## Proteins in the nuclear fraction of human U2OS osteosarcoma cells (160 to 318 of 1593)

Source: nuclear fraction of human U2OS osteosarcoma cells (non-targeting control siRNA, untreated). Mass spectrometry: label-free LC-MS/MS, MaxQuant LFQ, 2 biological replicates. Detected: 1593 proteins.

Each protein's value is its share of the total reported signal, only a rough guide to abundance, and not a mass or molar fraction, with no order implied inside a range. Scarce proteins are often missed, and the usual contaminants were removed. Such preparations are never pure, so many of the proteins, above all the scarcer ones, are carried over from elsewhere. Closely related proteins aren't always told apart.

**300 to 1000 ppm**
ACIN1 (Apoptotic chromatin condensation inducer in the nucleus) [annotated in: nucleus and nucleoplasm]
ACTL6A/ACTL6B (Actin-like protein 6A) [annotated in: nucleus]
AHNAK (Neuroblast differentiation-associated protein AHNAK) [annotated in: nucleus]
BASP1 (Brain acid soluble protein 1) [annotated in: cell membrane and cell projection]
BCLAF1 (Bcl-2-associated transcription factor 1) [annotated in: cytoplasm and nucleus]
CALD1 (Caldesmon) [annotated in: cytoplasm and cytoskeleton]
CAPZA1 (F-actin-capping protein subunit alpha-1) [annotated in: cytoplasm and cytoskeleton]
CAVIN1 (Caveolae-associated protein 1) [annotated in: membrane and caveola]
CD44 (CD44 antigen) [annotated in: cell membrane and cell projection]
CD59 (CD59 glycoprotein) [annotated in: cell membrane and secreted]
CFL1 (Cofilin-1) [annotated in: nucleus and cytoplasm]
CIRBP (Cold-inducible RNA-binding protein) [annotated in: nucleus and nucleoplasm]
CKAP4/ZFYVE19 (Cytoskeleton-associated protein 4) [annotated in: endoplasmic reticulum and cell membrane]
CLTA (Clathrin light chain A) [annotated in: cytoplasmic vesicle membrane and membrane]
COX4I1 (Cytochrome c oxidase subunit 4 isoform 1, mitochondrial) [annotated in: mitochondrion]
COX6A1 (Cytochrome c oxidase subunit 6A1, mitochondrial) [annotated in: mitochondrion]
COX6C (Cytochrome c oxidase subunit 6C) [annotated in: mitochondrion]
CYC1 (Cytochrome c1, heme protein, mitochondrial) [annotated in: mitochondrion]
DDX17 (Probable ATP-dependent RNA helicase DDX17) [annotated in: nucleus and nucleolus]
DDX18 (ATP-dependent RNA helicase DDX18) [annotated in: nucleus and nucleolus]
DDX21 (Nucleolar RNA helicase 2) [annotated in: nucleus and nucleolus]
DDX39A (ATP-dependent RNA helicase DDX39A) [annotated in: nucleus and cytoplasm]
DDX3X/DDX4 (ATP-dependent RNA helicase DDX3X) [annotated in: cell membrane and nucleus]
DEK (Protein DEK) [annotated in: nucleus]
DHX15 (ATP-dependent RNA helicase DHX15) [annotated in: nucleus and nucleolus]
DYNLL1 (Dynein light chain 1, cytoplasmic) [annotated in: cytoplasm and cytoskeleton]
EEF1D (Elongation factor 1-delta) [annotated in: nucleus]
EFTUD2 (116 kDa U5 small nuclear ribonucleoprotein component) [annotated in: nucleus]
EIF4A1 (Eukaryotic initiation factor 4A-I) [annotated in: cytoplasm and perinuclear region]
EWSR1 (RNA-binding protein EWS) [annotated in: nucleus and cytoplasm]
FAU (Ubiquitin-like FUBI-ribosomal protein eS30 fusion protein) [annotated in: cytoplasm and nucleus]
FBL (rRNA 2'-O-methyltransferase fibrillarin) [annotated in: nucleus and nucleolus]
G3BP1 (Ras GTPase-activating protein-binding protein 1) [annotated in: cytoplasm and cytosol]
GAR1 (H/ACA ribonucleoprotein complex subunit 1) [annotated in: nucleus and nucleolus]
GNG12 (Guanine nucleotide-binding protein G(I)/G(S)/G(O) subunit gamma-12) [annotated in: cell membrane]
H1-10 (Histone H1.10) [annotated in: nucleus and chromosome]
H1-2 (Histone H1.2) [annotated in: nucleus and chromosome]
H2AX/H2AC1 (Histone H2AX) [annotated in: nucleus and chromosome]
HDAC1/HDAC3 (Histone deacetylase 1) [annotated in: nucleus]
HNRNPH2 (Heterogeneous nuclear ribonucleoprotein H2) [annotated in: nucleus and nucleoplasm]
HNRNPUL2 (Heterogeneous nuclear ribonucleoprotein U-like protein 2) [annotated in: nucleus]
HSPA1A/HSPA1B (Heat shock 70 kDa protein 1A) [annotated in: cytoplasm and nucleus]
HSPB1 (Heat shock protein beta-1) [annotated in: cytoplasm and nucleus]
ILF3 (Interleukin enhancer-binding factor 3) [annotated in: nucleus and nucleolus]
IMMT (MICOS complex subunit MIC60) [annotated in: mitochondrion]
KPNB1 (Importin subunit beta-1) [annotated in: cytoplasm and nucleus]
LMNB2 (Lamin-B2) [annotated in: nucleus]
LRRC59 (Leucine-rich repeat-containing protein 59) [annotated in: microsome membrane and endoplasmic reticulum]
MAGOHB (Protein mago nashi homolog 2) [annotated in: nucleus]
MCM3 (DNA replication licensing factor MCM3) [annotated in: nucleus and chromosome]
MGST3 (Glutathione S-transferase 3, mitochondrial) [annotated in: mitochondrion]
MYH9/ACIN1/MYH7/… (Myosin-9) [annotated in: cytoplasm and cytoskeleton]
MYL1/MYL3 (Myosin light chain 1/3, skeletal muscle isoform)
MYO1C (Unconventional myosin-Ic) [annotated in: cytoplasm and nucleus]
NDUFS1 (NADH-ubiquinone oxidoreductase 75 kDa subunit, mitochondrial) [annotated in: mitochondrion]
NPM3 (Nucleoplasmin-3) [annotated in: nucleus and nucleolus]
NUMA1 (Nuclear mitotic apparatus protein 1) [annotated in: nucleus and nucleoplasm]
OCIAD2 (OCIA domain-containing protein 2) [annotated in: endosome and mitochondrion]
PABPC1/PABPC3/PABPC1L/… (Polyadenylate-binding protein 1) [annotated in: cytoplasm and stress granule]
PABPN1/BCL2L2/PABPN1L (Polyadenylate-binding protein 2) [annotated in: nucleus and cytoplasm]
PARP1 (Poly [ADP-ribose] polymerase 1) [annotated in: chromosome and nucleus]
PCBP2 (Poly(rC)-binding protein 2) [annotated in: nucleus and cytoplasm]
PDLIM7 (PDZ and LIM domain protein 7) [annotated in: cytoplasm and cytoskeleton]
PHB1 (Prohibitin 1) [annotated in: mitochondrion and nucleus]
PHB2 (Prohibitin-2) [annotated in: mitochondrion and cytoplasm]
PHKA1 (Phosphorylase b kinase regulatory subunit alpha, skeletal muscle isoform) [annotated in: cell membrane]
PNN (Pinin) [annotated in: nucleus and cell junction]
PPIB (Peptidyl-prolyl cis-trans isomerase B) [annotated in: virion and endoplasmic reticulum]
PPP1CA (Serine/threonine-protein phosphatase PP1-alpha catalytic subunit) [annotated in: cytoplasm and nucleus]
PRKDC (DNA-dependent protein kinase catalytic subunit) [annotated in: nucleus and nucleolus]
PRPF40A (Pre-mRNA-processing factor 40 homolog A) [annotated in: nucleus]
PRPF8 (Pre-mRNA-processing-splicing factor 8) [annotated in: nucleus]
PSIP1 (PC4 and SFRS1-interacting protein) [annotated in: nucleus]
PUF60 (Poly(U)-binding-splicing factor PUF60) [annotated in: nucleus]
RAN (GTP-binding nuclear protein Ran) [annotated in: nucleus and cytoplasm]
RBM14 (RNA-binding protein 14) [annotated in: nucleus and nucleolus]
RBM25 (RNA-binding protein 25) [annotated in: nucleus and cytoplasm]
RBM39/RBM23 (RNA-binding protein 39) [annotated in: nucleus]
RCC1 (Regulator of chromosome condensation) [annotated in: nucleus and chromosome]
RNPS1 (RNA-binding protein with serine-rich domain 1) [annotated in: nucleus and cytoplasm]
RPL10A (Large ribosomal subunit protein uL1) [annotated in: cytoplasm]
RPL13 (Large ribosomal subunit protein eL13) [annotated in: cytoplasm]
RPL14 (Large ribosomal subunit protein eL14) [annotated in: cytoplasm]
RPL17 (Large ribosomal subunit protein uL22) [annotated in: cytoplasm]
RPL18A (Large ribosomal subunit protein eL20) [annotated in: cytoplasm]
RPL19 (Large ribosomal subunit protein eL19) [annotated in: cytoplasm]
RPL22 (Large ribosomal subunit protein eL22) [annotated in: cytoplasm]
RPL24 (Large ribosomal subunit protein eL24) [annotated in: cytoplasm]
RPL26 (Large ribosomal subunit protein uL24) [annotated in: cytoplasm]
RPL27A (Large ribosomal subunit protein uL15) [annotated in: cytoplasm]
RPL28 (Large ribosomal subunit protein eL28) [annotated in: cytoplasm]
RPL31 (Large ribosomal subunit protein eL31) [annotated in: cytoplasm]
RPL32 (Large ribosomal subunit protein eL32) [annotated in: cytoplasm]
RPL34 (Large ribosomal subunit protein eL34) [annotated in: cytoplasm and cytosol]
RPL35 (Large ribosomal subunit protein uL29) [annotated in: cytoplasm]
RPL36 (Large ribosomal subunit protein eL36) [annotated in: cytoplasm and cytosol]
RPL39P5/RPL39 (Putative ribosomal protein eL39-like 5)
RPL7A (Large ribosomal subunit protein eL8) [annotated in: cytoplasm]
RPL8 (Large ribosomal subunit protein uL2) [annotated in: cytoplasm]
RPL9 (Large ribosomal subunit protein uL6) [annotated in: cytoplasm]
RPS13 (Small ribosomal subunit protein uS15) [annotated in: cytoplasm and nucleus]
RPS14 (Small ribosomal subunit protein uS11) [annotated in: cytoplasm and nucleus]
RPS15A (Small ribosomal subunit protein uS8) [annotated in: cytoplasm and nucleus]
RPS17 (Small ribosomal subunit protein eS17) [annotated in: cytoplasm and nucleus]
RPS19 (Small ribosomal subunit protein eS19) [annotated in: cytoplasm and nucleus]
RPS2 (Small ribosomal subunit protein uS5) [annotated in: cytoplasm and nucleus]
RPS20 (Small ribosomal subunit protein uS10) [annotated in: cytoplasm]
RPS24 (Small ribosomal subunit protein eS24) [annotated in: cytoplasm and nucleus]
RPS25 (Small ribosomal subunit protein eS25) [annotated in: cytoplasm]
RPS26/RPS26P11 (Small ribosomal subunit protein eS26) [annotated in: cytoplasm and cytosol]
RPS5 (Small ribosomal subunit protein uS7) [annotated in: cytoplasm and nucleus]
RSL1D1 (Ribosomal L1 domain-containing protein 1) [annotated in: nucleus and nucleolus]
RUVBL2 (RuvB-like 2) [annotated in: nucleus and nucleoplasm]
SAFB (Scaffold attachment factor B1) [annotated in: nucleus]
SERBP1 (SERPINE1 mRNA-binding protein 1) [annotated in: cytoplasm and nucleus]
SF3A1 (Splicing factor 3A subunit 1) [annotated in: nucleus]
SF3A3 (Splicing factor 3A subunit 3) [annotated in: nucleus]
SF3B1 (Splicing factor 3B subunit 1) [annotated in: nucleus]
SF3B2 (Splicing factor 3B subunit 2) [annotated in: nucleus]
SLC25A1 (Tricarboxylate transport protein, mitochondrial) [annotated in: mitochondrion]
SLC25A3 (Solute carrier family 25 member 3) [annotated in: mitochondrion]
SLC25A6 (ADP/ATP translocase 3) [annotated in: mitochondrion and membrane]
SLC2A1 (Solute carrier family 2, facilitated glucose transporter member 1) [annotated in: cell membrane and melanosome]
SMARCC2 (SWI/SNF complex subunit SMARCC2) [annotated in: nucleus]
SND1 (Staphylococcal nuclease domain-containing protein 1) [annotated in: cytoplasm and nucleus]
SNRNP200 (U5 small nuclear ribonucleoprotein 200 kDa helicase) [annotated in: nucleus]
SNRNP70 (U1 small nuclear ribonucleoprotein 70 kDa) [annotated in: nucleus and nucleoplasm]
SNRPA1 (U2 small nuclear ribonucleoprotein A') [annotated in: nucleus]
SNU13 (NHP2-like protein 1) [annotated in: nucleus and nucleolus]
SRP14 (Signal recognition particle 14 kDa protein) [annotated in: cytoplasm]
SRP9 (Signal recognition particle 9 kDa protein) [annotated in: cytoplasm]
SRRM2 (Serine/arginine repetitive matrix protein 2) [annotated in: nucleus]
SRSF10/SRSF12 (Serine/arginine-rich splicing factor 10) [annotated in: nucleus and cytoplasm]
SRSF5 (Serine/arginine-rich splicing factor 5) [annotated in: nucleus]
SRSF9 (Serine/arginine-rich splicing factor 9) [annotated in: nucleus]
SSRP1 (FACT complex subunit SSRP1) [annotated in: nucleus and nucleolus]
STOML2 (Stomatin-like protein 2, mitochondrial) [annotated in: cell membrane and mitochondrion]
SUMO1/SUMO1P1 (Small ubiquitin-related modifier 1) [annotated in: nucleus and cytoplasm]
SUMO2/SUMO4 (Small ubiquitin-related modifier 2) [annotated in: nucleus and pml body]
TARDBP (TAR DNA-binding protein 43) [annotated in: nucleus and cytoplasm]
THRAP3 (Thyroid hormone receptor-associated protein 3) [annotated in: nucleus and nucleoplasm]
TMPO (Lamina-associated polypeptide 2, isoform alpha) [annotated in: nucleus and chromosome]
TOMM22 (Mitochondrial import receptor subunit TOM22 homolog) [annotated in: mitochondrion]
TOMM40 (Mitochondrial import receptor subunit TOM40 homolog) [annotated in: mitochondrion]
TOP1/TOP1MT (DNA topoisomerase 1) [annotated in: nucleus and nucleolus]
TOP2A (DNA topoisomerase 2-alpha) [annotated in: cytoplasm and nucleus]
TOP2B (DNA topoisomerase 2-beta) [annotated in: nucleus and nucleolus]
TPM2 (Tropomyosin beta chain) [annotated in: cytoplasm and cytoskeleton]
TPM4 (Tropomyosin alpha-4 chain) [annotated in: cytoplasm and cytoskeleton]
TPR (Nucleoprotein TPR) [annotated in: nucleus and nuclear pore complex]
U2AF1/U2AF1L4 (Splicing factor U2AF 35 kDa subunit) [annotated in: nucleus]
U2AF2 (Splicing factor U2AF 65 kDa subunit) [annotated in: nucleus]
UQCRB (Cytochrome b-c1 complex subunit 7) [annotated in: mitochondrion]
UQCRC2 (Cytochrome b-c1 complex subunit 2, mitochondrial) [annotated in: mitochondrion]
UQCRFS1/UQCRFS1P1 (Cytochrome b-c1 complex subunit Rieske, mitochondrial) [annotated in: mitochondrion]
UQCRH/UQCRHL (Cytochrome b-c1 complex subunit 6, mitochondrial) [annotated in: mitochondrion]
XRCC5 (X-ray repair cross-complementing protein 5) [annotated in: nucleus and nucleolus]
XRCC6 (X-ray repair cross-complementing protein 6) [annotated in: nucleus and chromosome]
YWHAE (14-3-3 protein epsilon) [annotated in: nucleus and cytoplasm]